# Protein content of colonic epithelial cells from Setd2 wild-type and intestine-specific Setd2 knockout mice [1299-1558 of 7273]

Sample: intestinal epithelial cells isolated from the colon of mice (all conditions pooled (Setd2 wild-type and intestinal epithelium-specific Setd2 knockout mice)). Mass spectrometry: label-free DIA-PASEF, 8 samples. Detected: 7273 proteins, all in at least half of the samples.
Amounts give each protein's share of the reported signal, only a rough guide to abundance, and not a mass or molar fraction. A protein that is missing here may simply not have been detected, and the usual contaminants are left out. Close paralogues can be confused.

| Rank | Gene name | Accession | Name | Share (ppm) | Detected in |
| --- | --- | --- | --- | --- | --- |
| 1299 | Eif3e | P60229 | Eukaryotic translation initiation factor 3 subunit E | 110 | 8/8 |
| 1300 | Psmb7 | P70195 | Proteasome subunit beta type-7 | 110 | 8/8 |
| 1301 | Rdh11 | Q9QYF1 | Retinol dehydrogenase 11 | 110 | 8/8 |
| 1302 | Cxadr | P97792 | Coxsackievirus and adenovirus receptor homolog | 110 | 8/8 |
| 1303 | Ociad1 | Q9CRD0 | OCIA domain-containing protein 1 | 110 | 8/8 |
| 1304 | Mrpl38 | Q8K2M0 | Large ribosomal subunit protein mL38 | 110 | 8/8 |
| 1305 | Elapor1 | A2AFS3 | Endosome/lysosome-associated apoptosis and autophagy regulator 1 | 110 | 8/8 |
| 1306 | Cpd | O89001 | Carboxypeptidase D | 110 | 8/8 |
| 1307 | Gmppb | Q8BTZ7 | Mannose-1-phosphate guanylyltransferase catalytic subunit beta | 110 | 8/8 |
| 1308 | Ehmt2 | Q9Z148 | Histone-lysine N-methyltransferase EHMT2 | 110 | 8/8 |
| 1309 | Mpdu1 | Q9R0Q9 | Mannose-P-dolichol utilization defect 1 protein | 110 | 8/8 |
| 1310 | Prss30 | Q9QYZ9 | Serine protease 30 | 110 | 8/8 |
| 1311 | Suox | Q8R086 | Sulfite oxidase, mitochondrial | 110 | 8/8 |
| 1312 | Anxa3 | O35639 | Annexin A3 | 110 | 8/8 |
| 1313 | Clcn2 | Q9R0A1 | Chloride channel protein 2 | 110 | 8/8 |
| 1314 | Slc25a35 | Q5SWT3 | Solute carrier family 25 member 35 | 110 | 8/8 |
| 1315 | Cpsf6 | Q6NVF9 | Cleavage and polyadenylation specificity factor subunit 6 | 110 | 8/8 |
| 1316 | Aco1 | P28271 | Cytoplasmic aconitate hydratase | 110 | 8/8 |
| 1317 | Dynlrb1 | P62627 | Dynein light chain roadblock-type 1 | 110 | 8/8 |
| 1318 | Pafah1b3 | Q61205 | Platelet-activating factor acetylhydrolase IB subunit alpha1 | 110 | 8/8 |
| 1319 | Bpnt2 | Q80V26 | Golgi-resident adenosine 3',5'-bisphosphate 3'-phosphatase | 110 | 8/8 |
| 1320 | Slc35a1 | Q61420 | CMP-sialic acid transporter | 110 | 8/8 |
| 1321 | Abhd14b | Q8VCR7 | Putative protein-lysine deacylase ABHD14B | 110 | 8/8 |
| 1322 | Actl6a | Q9Z2N8 | Actin-like protein 6A | 110 | 8/8 |
| 1323 | Ftl1 | P29391 | Ferritin light chain 1 | 110 | 8/8 |
| 1324 | Slc26a3 | Q9WVC8 | Chloride anion exchanger | 110 | 8/8 |
| 1325 | Efhd2 | Q9D8Y0 | EF-hand domain-containing protein D2 | 100 | 8/8 |
| 1326 | Rad23b | P54728 | UV excision repair protein RAD23 homolog B | 100 | 8/8 |
| 1327 | Lsm4 | Q9QXA5 | U6 snRNA-associated Sm-like protein LSm4 | 100 | 8/8 |
| 1328 | Cnn1 | Q08091 | Calponin-1 | 100 | 8/8 |
| 1329 | Nudt21 | Q9CQF3 | Cleavage and polyadenylation specificity factor subunit 5 | 100 | 8/8 |
| 1330 | Arfip1 | G5E8V9 | Arfaptin-1 | 100 | 8/8 |
| 1331 | Slc30a7 | Q9JKN1 | Zinc transporter 7 | 100 | 8/8 |
| 1332 | Fahd1 | Q8R0F8 | Oxaloacetate tautomerase FAHD1, mitochondrial | 100 | 8/8 |
| 1333 | Ruvbl2 | Q9WTM5 | RuvB-like 2 | 100 | 8/8 |
| 1334 | Snrpa | Q62189 | U1 small nuclear ribonucleoprotein A | 100 | 8/8 |
| 1335 | Eif3h | Q91WK2 | Eukaryotic translation initiation factor 3 subunit H | 100 | 8/8 |
| 1336 | Snrpc | Q62241 | U1 small nuclear ribonucleoprotein C | 100 | 8/8 |
| 1337 | Arl1 | P61211 | ADP-ribosylation factor-like protein 1 | 100 | 8/8 |
| 1338 | Dhrs1 | Q99L04 | Dehydrogenase/reductase SDR family member 1 | 100 | 8/8 |
| 1339 | Agpat2 | Q8K3K7 | 1-acyl-sn-glycerol-3-phosphate acyltransferase beta | 100 | 8/8 |
| 1340 | Igkv10-96 | A0A140T8M1 | Immunoglobulin kappa variable 10-96 | 100 | 8/8 |
| 1341 | Cmc1 | Q9CPZ8 | COX assembly mitochondrial protein homolog | 100 | 8/8 |
| 1342 | Ero1a | Q8R180 | ERO1-like protein alpha | 100 | 8/8 |
| 1343 | Psmc5 | P62196 | 26S proteasome regulatory subunit 8 | 100 | 8/8 |
| 1344 | Gsdmd | Q9D8T2 | Gasdermin-D | 100 | 8/8 |
| 1345 | Mdp1 | Q9D967 | Magnesium-dependent phosphatase 1 | 100 | 8/8 |
| 1346 | Ilf2 | Q9CXY6 | Interleukin enhancer-binding factor 2 | 100 | 8/8 |
| 1347 | Sptlc2 | P97363 | Serine palmitoyltransferase 2 | 100 | 8/8 |
| 1348 | Fdft1 | P53798 | Squalene synthase | 100 | 8/8 |
| 1349 | Kgd4 | Q9CQX8 | Alpha-ketoglutarate dehydrogenase component 4 | 100 | 8/8 |
| 1350 | Pabpn1 | Q8CCS6 | Polyadenylate-binding protein 2 | 100 | 8/8 |
| 1351 | Gsta4 | P24472 | Glutathione S-transferase A4 | 100 | 8/8 |
| 1352 | Cdc37 | Q61081 | Hsp90 co-chaperone Cdc37 | 100 | 8/8 |
| 1353 | Ebp | P70245 | 3-beta-hydroxysteroid-Delta(8),Delta(7)-isomerase | 100 | 8/8 |
| 1354 | Sbds | P70122 | Ribosome maturation protein SBDS | 100 | 8/8 |
| 1355 | Qsox1 | Q8BND5 | Sulfhydryl oxidase 1 | 100 | 8/8 |
| 1356 | Psmd14 | O35593 | 26S proteasome non-ATPase regulatory subunit 14 | 100 | 8/8 |
| 1357 | Fam20b | Q8VCS3 | Glycosaminoglycan xylosylkinase | 100 | 8/8 |
| 1358 | Smarcc2 | Q6PDG5 | SWI/SNF complex subunit SMARCC2 | 100 | 8/8 |
| 1359 | Snrnp200 | Q6P4T2 | U5 small nuclear ribonucleoprotein 200 kDa helicase | 100 | 8/8 |
| 1360 | Timm9 | Q9WV98 | Mitochondrial import inner membrane translocase subunit Tim9 | 100 | 8/8 |
| 1361 | Plcb3 | P51432 | 1-phosphatidylinositol 4,5-bisphosphate phosphodiesterase beta-3 | 100 | 8/8 |
| 1362 | Opa1 | P58281 | Dynamin-like GTPase OPA1, mitochondrial | 100 | 8/8 |
| 1363 | Armc1 | Q9D7A8 | Armadillo repeat-containing protein 1 | 100 | 8/8 |
| 1364 | Mrpl28 | Q9D1B9 | Large ribosomal subunit protein bL28m | 100 | 8/8 |
| 1365 | Msra | Q9D6Y7 | Mitochondrial peptide methionine sulfoxide reductase | 100 | 8/8 |
| 1366 | Rab3a | P63011 | Ras-related protein Rab-3A | 100 | 8/8 |
| 1367 | Myo15b | I7HPW8 | Myosin XVB | 100 | 8/8 |
| 1368 | FAM120A | Q6A0A9 | Constitutive coactivator of PPAR-gamma-like protein 1 | 100 | 8/8 |
| 1369 | Ptp4a1 | Q63739 | Protein tyrosine phosphatase type IVA 1 | 100 | 8/8 |
| 1370 | Mrpl18 | Q9CQL5 | Large ribosomal subunit protein uL18m | 100 | 8/8 |
| 1371 | Hsdl2 | Q2TPA8 | Hydroxysteroid dehydrogenase-like protein 2 | 100 | 8/8 |
| 1372 | Tmem43 | Q9DBS1 | Transmembrane protein 43 | 100 | 8/8 |
| 1373 | Faf2 | Q3TDN2 | FAS-associated factor 2 | 100 | 8/8 |
| 1374 | Micu2 | Q8CD10 | Calcium uptake protein 2, mitochondrial | 100 | 8/8 |
| 1375 | Psmb3 | Q9R1P1 | Proteasome subunit beta type-3 | 100 | 8/8 |
| 1376 | Mrps27 | Q8BK72 | Small ribosomal subunit protein mS27 | 100 | 8/8 |
| 1377 | Scarb2 | O35114 | Lysosome membrane protein 2 | 100 | 8/8 |
| 1378 | Rhob | P62746 | Rho-related GTP-binding protein RhoB | 100 | 8/8 |
| 1379 | P3h2 | Q8CG71 | Prolyl 3-hydroxylase 2 | 100 | 5/8 |
| 1380 | Clint1 | Q99KN9 | Clathrin interactor 1 | 99 | 8/8 |
| 1381 | Eif4g2 | Q62448 | Eukaryotic translation initiation factor 4 gamma 2 | 99 | 8/8 |
| 1382 | Hpx | Q91X72 | Hemopexin | 99 | 8/8 |
| 1383 | Ccdc47 | Q9D024 | PAT complex subunit CCDC47 | 99 | 8/8 |
| 1384 | Rnpep | Q8VCT3 | Aminopeptidase B | 99 | 8/8 |
| 1385 | Emd | O08579 | Emerin | 99 | 8/8 |
| 1386 | Atl2 | Q6PA06 | Atlastin-2 | 99 | 8/8 |
| 1387 | Mocs1 | Q5RKZ7 | Molybdenum cofactor biosynthesis protein 1 | 99 | 8/8 |
| 1388 | Man2a1 | P27046 | Alpha-mannosidase 2 | 98 | 8/8 |
| 1389 | Nudt19 | P11930 | Acyl-coenzyme A diphosphatase NUDT19 | 98 | 8/8 |
| 1390 | Sf3b4 | Q8QZY9 | Splicing factor 3B subunit 4 | 98 | 8/8 |
| 1391 | Yes1 | Q04736 | Tyrosine-protein kinase Yes | 98 | 8/8 |
| 1392 | Mia3 | Q8BI84 | Transport and Golgi organization protein 1 homolog | 98 | 8/8 |
| 1393 | Prkcd | P28867 | Protein kinase C delta type | 98 | 8/8 |
| 1394 | Uso1 | Q9Z1Z0 | General vesicular transport factor p115 | 98 | 8/8 |
| 1395 | Nsdhl | Q9R1J0 | Sterol-4-alpha-carboxylate 3-dehydrogenase, decarboxylating | 98 | 8/8 |
| 1396 | Psmc6 | P62334 | 26S proteasome regulatory subunit 10B | 98 | 8/8 |
| 1397 | Dars1 | Q922B2 | Aspartate--tRNA ligase, cytoplasmic | 97 | 8/8 |
| 1398 | Sec23a | Q01405 | Protein transport protein Sec23A | 97 | 8/8 |
| 1399 | Sf3a1 | Q8K4Z5 | Splicing factor 3A subunit 1 | 97 | 8/8 |
| 1400 | Smarca5 | Q91ZW3 | SWI/SNF-related matrix-associated actin-dependent regulator of chromatin subfamily A member 5 | 97 | 8/8 |
| 1401 | Psmd11 | Q8BG32 | 26S proteasome non-ATPase regulatory subunit 11 | 97 | 8/8 |
| 1402 | Prkar2a | P12367 | cAMP-dependent protein kinase type II-alpha regulatory subunit | 97 | 8/8 |
| 1403 | Eif2a | Q8BJW6 | Eukaryotic translation initiation factor 2A | 97 | 8/8 |
| 1404 | Pcyox1 | Q9CQF9 | Prenylcysteine oxidase 1 | 97 | 8/8 |
| 1405 | Sf3a2 | Q62203 | Splicing factor 3A subunit 2 | 97 | 8/8 |
| 1406 | Micu1 | Q8VCX5 | Calcium uptake protein 1, mitochondrial | 97 | 8/8 |
| 1407 | Ncln | Q8VCM8 | BOS complex subunit NCLN | 97 | 8/8 |
| 1408 | Metap2 | O08663 | Methionine aminopeptidase 2 | 97 | 8/8 |
| 1409 | Eif1ax | Q8BMJ3 | Eukaryotic translation initiation factor 1A, X-chromosomal | 97 | 8/8 |
| 1410 | Lpcat3 | Q91V01 | Lysophospholipid acyltransferase 5 | 96 | 8/8 |
| 1411 | Sord | Q64442 | Sorbitol dehydrogenase | 96 | 8/8 |
| 1412 | Mrps21 | P58059 | Small ribosomal subunit protein bS21m | 96 | 8/8 |
| 1413 | Tubb2a | Q7TMM9 | Tubulin beta-2A chain | 96 | 8/8 |
| 1414 | Tpr | F6ZDS4 | Nucleoprotein TPR | 96 | 8/8 |
| 1415 | Ipo5 | Q8BKC5 | Importin-5 | 96 | 8/8 |
| 1416 | Tpd52l2 | Q9CYZ2 | Tumor protein D54 | 96 | 8/8 |
| 1417 | Ergic1 | Q9DC16 | Endoplasmic reticulum-Golgi intermediate compartment protein 1 | 96 | 8/8 |
| 1418 | St3gal6 | Q8VIB3 | Type 2 lactosamine alpha-2,3-sialyltransferase | 96 | 8/8 |
| 1419 | Gls | D3Z7P3 | Glutaminase kidney isoform, mitochondrial | 95 | 8/8 |
| 1420 | Rab8a | P55258 | Ras-related protein Rab-8A | 95 | 8/8 |
| 1421 | Pdhx | Q8BKZ9 | Pyruvate dehydrogenase protein X component, mitochondrial | 95 | 8/8 |
| 1422 | Tpm4 | Q6IRU2 | Tropomyosin alpha-4 chain | 95 | 8/8 |
| 1423 | Slc27a4 | Q91VE0 | Long-chain fatty acid transport protein 4 | 95 | 8/8 |
| 1424 | Lamtor5 | Q9D1L9 | Ragulator complex protein LAMTOR5 | 95 | 8/8 |
| 1425 | Phgdh | Q61753 | D-3-phosphoglycerate dehydrogenase | 95 | 8/8 |
| 1426 | Pkp3 | Q9QY23 | Plakophilin-3 | 95 | 8/8 |
| 1427 | Sarnp | Q9D1J3 | SAP domain-containing ribonucleoprotein | 95 | 8/8 |
| 1428 | Septin11 | Q8C1B7 | Septin-11 | 95 | 8/8 |
| 1429 | Serpinb5 | P70124 | Serpin B5 | 95 | 8/8 |
| 1430 | Tmem30b | Q8BHG3 | Cell cycle control protein 50B | 95 | 8/8 |
| 1431 | Isyna1 | Q9JHU9 | Inositol-3-phosphate synthase 1 | 95 | 8/8 |
| 1432 | Pdcd4 | Q61823 | Programmed cell death protein 4 | 95 | 8/8 |
| 1433 | Cyfip1 | Q7TMB8 | Cytoplasmic FMR1-interacting protein 1 | 95 | 8/8 |
| 1434 | Kif5b | Q61768 | Kinesin-1 heavy chain | 95 | 8/8 |
| 1435 | Nup93 | Q8BJ71 | Nuclear pore complex protein Nup93 | 95 | 8/8 |
| 1436 | Tln1 | P26039 | Talin-1 | 95 | 8/8 |
| 1437 | Capn1 | O35350 | Calpain-1 catalytic subunit | 94 | 8/8 |
| 1438 | Galnt5 | Q8C102 | Polypeptide N-acetylgalactosaminyltransferase 5 | 94 | 8/8 |
| 1439 | Mavs | Q8VCF0 | Mitochondrial antiviral-signaling protein | 94 | 8/8 |
| 1440 | Hccs | P53702 | Holocytochrome c-type synthase | 94 | 8/8 |
| 1441 | Nhp2 | Q9CRB2 | H/ACA ribonucleoprotein complex subunit 2 | 94 | 8/8 |
| 1442 | Srprb | P47758 | Signal recognition particle receptor subunit beta | 94 | 8/8 |
| 1443 | Coq9 | Q8K1Z0 | Ubiquinone biosynthesis protein COQ9, mitochondrial | 94 | 8/8 |
| 1444 | Cryl1 | Q99KP3 | Lambda-crystallin homolog | 94 | 8/8 |
| 1445 | Isoc2a | P85094 | Isochorismatase domain-containing protein 2A | 94 | 8/8 |
| 1446 | Gsta2/Gsta1 | P10648 | Glutathione S-transferase A2 | 94 | 8/8 |
| 1447 | Lin7c | O88952 | Protein lin-7 homolog C | 94 | 8/8 |
| 1448 | Slc1a5 | P51912 | Neutral amino acid transporter B(0) | 94 | 8/8 |
| 1449 | Cbx3 | P23198 | Chromobox protein homolog 3 | 93 | 8/8 |
| 1450 | Acp5 | Q05117 | Tartrate-resistant acid phosphatase type 5 | 93 | 8/8 |
| 1451 | Naxe | Q8K4Z3 | NAD(P)H-hydrate epimerase | 93 | 8/8 |
| 1452 | Gars1 | Q9CZD3 | Glycine--tRNA ligase | 93 | 8/8 |
| 1453 | Eif3i | Q9QZD9 | Eukaryotic translation initiation factor 3 subunit I | 93 | 8/8 |
| 1454 | Slc25a12 | Q8BH59 | Electrogenic aspartate/glutamate antiporter SLC25A12, mitochondrial | 93 | 8/8 |
| 1455 | Cox20 | Q9D7J4 | Cytochrome c oxidase assembly protein COX20, mitochondrial | 93 | 8/8 |
| 1456 | Decr2 | Q9WV68 | Peroxisomal 2,4-dienoyl-CoA reductase [(3E)-enoyl-CoA-producing] | 93 | 8/8 |
| 1457 | Psmb2 | Q9R1P3 | Proteasome subunit beta type-2 | 93 | 8/8 |
| 1458 | Vps26a | P40336 | Vacuolar protein sorting-associated protein 26A | 93 | 8/8 |
| 1459 | Tcerg1 | Q8CGF7 | Transcription elongation regulator 1 | 93 | 8/8 |
| 1460 | Mrpl22 | Q8BU88 | Large ribosomal subunit protein uL22m | 92 | 8/8 |
| 1461 | Arpin | Q9D0A3 | Arpin | 92 | 8/8 |
| 1462 | Metap1 | Q8BP48 | Methionine aminopeptidase 1 | 92 | 8/8 |
| 1463 | Plpp2 | Q9DAX2 | Phospholipid phosphatase 2 | 92 | 8/8 |
| 1464 | Mep1b | Q61847 | Meprin A subunit beta | 92 | 8/8 |
| 1465 | Cystm1 | Q8K353 | Cysteine-rich and transmembrane domain-containing protein 1 | 92 | 8/8 |
| 1466 | Chtop | Q9CY57 | Chromatin target of PRMT1 protein | 92 | 8/8 |
| 1467 | Dynll2 | Q9D0M5 | Dynein light chain 2, cytoplasmic | 92 | 8/8 |
| 1468 | Cgn | P59242 | Cingulin | 92 | 8/8 |
| 1469 | Neu1 | O35657 | Sialidase-1 | 92 | 8/8 |
| 1470 | Eif3k | Q9DBZ5 | Eukaryotic translation initiation factor 3 subunit K | 92 | 8/8 |
| 1471 | Pdcd10 | Q8VE70 | Programmed cell death protein 10 | 92 | 8/8 |
| 1472 | Aldh6a1 | Q9EQ20 | Methylmalonate-semialdehyde/malonate-semialdehyde dehydrogenase [acylating], mitochondrial | 92 | 8/8 |
| 1473 | Selenom | Q8VHC3 | Selenoprotein M | 92 | 8/8 |
| 1474 | Lamtor2 | Q9JHS3 | Ragulator complex protein LAMTOR2 | 92 | 8/8 |
| 1475 | Sympk | Q80X82 | Symplekin | 92 | 8/8 |
| 1476 | Mrps25 | Q9D125 | Small ribosomal subunit protein mS25 | 92 | 8/8 |
| 1477 | Psmc4 | P54775 | 26S proteasome regulatory subunit 6B | 92 | 8/8 |
| 1478 | Psmd3 | P14685 | 26S proteasome non-ATPase regulatory subunit 3 | 91 | 8/8 |
| 1479 | Lpp | Q8BFW7 | Lipoma-preferred partner homolog | 91 | 8/8 |
| 1480 | Pip4p2 | Q9CZX7 | Type 2 phosphatidylinositol 4,5-bisphosphate 4-phosphatase | 91 | 8/8 |
| 1481 | Prpsap1 | Q9D0M1 | Phosphoribosyl pyrophosphate synthase-associated protein 1 | 91 | 8/8 |
| 1482 | Cd9 | P40240 | CD9 antigen | 91 | 8/8 |
| 1483 | Stat1 | P42225 | Signal transducer and activator of transcription 1 | 91 | 8/8 |
| 1484 | Cstf2 | Q8BIQ5 | Cleavage stimulation factor subunit 2 | 91 | 8/8 |
| 1485 | Atp13a1 | Q9EPE9 | Endoplasmic reticulum transmembrane helix translocase | 91 | 8/8 |
| 1486 | Mtx2 | O88441 | Metaxin-2 | 91 | 8/8 |
| 1487 | Psmc3 | O88685 | 26S proteasome regulatory subunit 6A | 91 | 8/8 |
| 1488 | Mrpl1 | Q99N96 | Large ribosomal subunit protein uL1m | 90 | 8/8 |
| 1489 | Mrpl40 | Q9Z2Q5 | Large ribosomal subunit protein mL40 | 90 | 8/8 |
| 1490 | Mob4 | Q6PEB6 | MOB-like protein phocein | 90 | 8/8 |
| 1491 | Golgb1 | E9PVZ8 | Golgin B1 | 90 | 8/8 |
| 1492 | RTRAF | Q9CQE8 | RNA transcription, translation and transport factor protein | 90 | 8/8 |
| 1493 | Surf1 | P09925 | Surfeit locus protein 1 | 90 | 8/8 |
| 1494 | Lars2 | Q8VDC0 | Probable leucine--tRNA ligase, mitochondrial | 90 | 8/8 |
| 1495 | Cth | Q8VCN5 | Cystathionine gamma-lyase | 90 | 8/8 |
| 1496 | Zbtb4 | Q5F293 | Zinc finger and BTB domain-containing protein 4 | 90 | 8/8 |
| 1497 | Ndufaf2 | Q59J78 | NADH dehydrogenase [ubiquinone] 1 alpha subcomplex assembly factor 2 | 90 | 8/8 |
| 1498 | Mrps16 | Q9CPX7 | Small ribosomal subunit protein bS16m | 90 | 8/8 |
| 1499 | Aldh4a1 | Q8CHT0 | Delta-1-pyrroline-5-carboxylate dehydrogenase, mitochondrial | 90 | 8/8 |
| 1500 | Trp53i11 | Q4QQM4 | Tumor protein p53-inducible protein 11 | 90 | 8/8 |
| 1501 | Esyt2 | Q3TZZ7 | Extended synaptotagmin-2 | 90 | 8/8 |
| 1502 | Gna14 | P30677 | Guanine nucleotide-binding protein subunit alpha-14 | 90 | 8/8 |
| 1503 | Acad11 | Q80XL6 | Acyl-CoA dehydrogenase family member 11 | 90 | 8/8 |
| 1504 | Ssb | P32067 | Lupus La protein homolog | 89 | 8/8 |
| 1505 | Slc2a1 | P17809 | Solute carrier family 2, facilitated glucose transporter member 1 | 89 | 8/8 |
| 1506 | Fam136a | Q9CR98 | Protein FAM136A | 89 | 8/8 |
| 1507 | Akap9 | Q70FJ1 | A-kinase anchor protein 9 | 89 | 8/8 |
| 1508 | Psmd1 | Q3TXS7 | 26S proteasome non-ATPase regulatory subunit 1 | 89 | 8/8 |
| 1509 | Fut8 | Q9WTS2 | Alpha-(1,6)-fucosyltransferase | 89 | 8/8 |
| 1510 | Stoml2 | Q99JB2 | Stomatin-like protein 2, mitochondrial | 89 | 8/8 |
| 1511 | Acp1 | Q9D358 | Low molecular weight phosphotyrosine protein phosphatase | 89 | 8/8 |
| 1512 | Rala | P63321 | Ras-related protein Ral-A | 89 | 8/8 |
| 1513 | Endog | O08600 | Endonuclease G, mitochondrial | 89 | 8/8 |
| 1514 | Hoxb13 | P70321 | Homeobox protein Hox-B13 | 89 | 8/8 |
| 1515 | Sar1b | Q9CQC9 | Small COPII coat GTPase SAR1B | 89 | 8/8 |
| 1516 | Kars1 | Q99MN1 | Lysine--tRNA ligase | 89 | 8/8 |
| 1517 | Cbx1 | P83917 | Chromobox protein homolog 1 | 89 | 8/8 |
| 1518 | Smu1 | Q3UKJ7 | WD40 repeat-containing protein SMU1 | 89 | 8/8 |
| 1519 | Qars1 | Q8BML9 | Glutamine--tRNA ligase | 88 | 8/8 |
| 1520 | Pon2 | Q62086 | Serum paraoxonase/arylesterase 2 | 88 | 8/8 |
| 1521 | Grb2 | Q60631 | Growth factor receptor-bound protein 2 | 88 | 8/8 |
| 1522 | Ctse | P70269 | Cathepsin E | 88 | 8/8 |
| 1523 | Rbm25 | B2RY56 | RNA-binding protein 25 | 88 | 8/8 |
| 1524 | Abhd11 | Q8K4F5 | sn-1-specific diacylglycerol lipase ABHD11 | 88 | 8/8 |
| 1525 | Tbca | P48428 | Tubulin-specific chaperone A | 88 | 8/8 |
| 1526 | Abhd13 | Q80UX8 | Protein ABHD13 | 88 | 8/8 |
| 1527 | Cd82 | P40237 | CD82 antigen | 88 | 8/8 |
| 1528 | Lclat1 | Q3UN02 | Lysocardiolipin acyltransferase 1 | 88 | 8/8 |
| 1529 | Rsl1d1 | Q8BVY0 | Ribosomal L1 domain-containing protein 1 | 88 | 8/8 |
| 1530 | Selenof | Q9ERR7 | Selenoprotein F | 88 | 8/8 |
| 1531 | Mtpn | P62774 | Myotrophin | 87 | 8/8 |
| 1532 | Atp6v0a1 | Q9Z1G4 | V-type proton ATPase 116 kDa subunit a 1 | 87 | 8/8 |
| 1533 | Clptm1 | Q8VBZ3 | Putative lipid scramblase CLPTM1 | 87 | 8/8 |
| 1534 | Sec13 | Q9D1M0 | Protein SEC13 homolog | 87 | 8/8 |
| 1535 | Ccl6 | P27784 | C-C motif chemokine 6 | 87 | 8/8 |
| 1536 | Ocln | Q61146 | Occludin | 87 | 8/8 |
| 1537 | Impa1 | O55023 | Inositol monophosphatase 1 | 87 | 8/8 |
| 1538 | Mrpl21 | Q9D1N9 | Large ribosomal subunit protein bL21m | 87 | 8/8 |
| 1539 | Rae1 | Q8C570 | mRNA export factor | 87 | 8/8 |
| 1540 | Trappc3 | O55013 | Trafficking protein particle complex subunit 3 | 87 | 8/8 |
| 1541 | Lsm2 | O35900 | U6 snRNA-associated Sm-like protein LSm2 | 87 | 8/8 |
| 1542 | Emc4 | Q9CZX9 | ER membrane protein complex subunit 4 | 87 | 8/8 |
| 1543 | Opa3 | Q505D7 | Optic atrophy 3 protein homolog | 87 | 8/8 |
| 1544 | Esrp1 | Q3US41 | Epithelial splicing regulatory protein 1 | 87 | 8/8 |
| 1545 | Agps | Q8C0I1 | Alkyldihydroxyacetonephosphate synthase, peroxisomal | 87 | 8/8 |
| 1546 | Eif4b | Q8BGD9 | Eukaryotic translation initiation factor 4B | 87 | 8/8 |
| 1547 | Pfkp | Q9WUA3 | ATP-dependent 6-phosphofructokinase, platelet type | 86 | 8/8 |
| 1548 | Kpna6 | O35345 | Importin subunit alpha-7 | 86 | 8/8 |
| 1549 | Crk | Q64010 | Adapter molecule crk | 86 | 8/8 |
| 1550 | Ifi27l2b | Q8VC49 | Interferon alpha-inducible protein 27-like protein 2B | 86 | 8/8 |
| 1551 | Gucy2c | Q3UWA6 | Guanylyl cyclase C | 86 | 8/8 |
| 1552 | Gar1 | Q9CY66 | H/ACA ribonucleoprotein complex subunit 1 | 86 | 8/8 |
| 1553 | Fkbp5 | Q64378 | Peptidyl-prolyl cis-trans isomerase FKBP5 | 86 | 8/8 |
| 1554 | Eloc | P83940 | Elongin-C | 86 | 8/8 |
| 1555 | Dhrs7b | Q99J47 | Dehydrogenase/reductase SDR family member 7B | 86 | 8/8 |
| 1556 | Hnrnpdl | Q9Z130 | Heterogeneous nuclear ribonucleoprotein D-like | 85 | 8/8 |
| 1557 | Dync1li2 | Q6PDL0 | Cytoplasmic dynein 1 light intermediate chain 2 | 85 | 8/8 |
| 1558 | Mmut | P16332 | Methylmalonyl-CoA mutase, mitochondrial | 85 | 8/8 |